**ATP-citrate synthase (ACLY), Bos taurus [Q32PF2]**

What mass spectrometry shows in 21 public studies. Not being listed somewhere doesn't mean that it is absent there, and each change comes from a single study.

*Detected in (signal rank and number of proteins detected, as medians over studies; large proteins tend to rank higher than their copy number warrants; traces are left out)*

- arcuate nucleus | no. 100 of 4300 (1 study)
- rumen epithelium | no. 99 of 3000 (1 study)
- corpus luteum | no. 150 of 1700 (1 study)
- MDBK cells | no. 220 of 3100 (1 study)
- MDBK cells (Bos taurus with Caprine alphaherpesvirus 1) | no. 240 of 3100 (1 study)
- peripheral blood lymphocytes | no. 210 of 1900 (1 study)
- anterior pituitary | no. 400 of 3800 (1 study)
- kidney | no. 490 of 5200 (1 study)
- blastocyst | no. 330 of 2200 (2 studies, 220 to 450)
- testis | no. 510 of 4400 (1 study)
- milk somatic cells | no. 350 of 1500 (1 study)
- cerebral cortex | no. 320 of 1200 (1 study)
- granulosa cells | no. 690 of 4100 (1 study)
- cumulus cells | no. 520 of 2100 (1 study)
- myoblasts | no. 920 of 4800 (1 study)
- submandibular gland | no. 760 of 3100 (1 study)
- sperm | no. 910 of 2500 (1 study)
- soft palate epithelial cells (Bos taurus with Foot-and-mouth disease virus) | no. 1700 of 2400 (1 study)

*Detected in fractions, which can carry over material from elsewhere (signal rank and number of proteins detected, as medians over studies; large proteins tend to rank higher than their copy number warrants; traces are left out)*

- BL20 cells, extracellular vesicles (Bos taurus with Theileria annulata) | no. 71 of 810 (1 study)
- fetal bovine serum, small extracellular vesicles | no. 73 of 800 (1 study)
- uterine fluid, extracellular vesicles | no. 450 of 2100 (1 study)

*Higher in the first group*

- corpus luteum of German Fleckvieh dairy cows | estrous cycle day 8-12 vs day 5-7 | 1.9-fold (n=8)
- small extracellular vesicles isolated by ultracentrifugation from foetal bovine serum | heat inactivation after EV depletion vs heat inactivation before EV depletion | 2.7-fold (n=3)